Title: COX9 – Cytochrome c oxidase subunit 9, mitochondrial in Candida albicans [A0A1D8PHI5]

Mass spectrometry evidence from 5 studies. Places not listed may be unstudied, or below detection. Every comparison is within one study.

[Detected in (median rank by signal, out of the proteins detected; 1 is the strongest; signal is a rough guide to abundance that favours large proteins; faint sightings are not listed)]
- cultured cells; no. 740 of 3600 (3 studies, 270 to 1500)
- bone marrow-derived macrophages (Mus musculus with Candida albicans); no. 4900 of 9300 (1 study)

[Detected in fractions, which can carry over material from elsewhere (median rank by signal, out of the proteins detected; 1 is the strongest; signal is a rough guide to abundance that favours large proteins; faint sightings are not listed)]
- cultured cells, mitochondria; no. 580 of 2000 (1 study)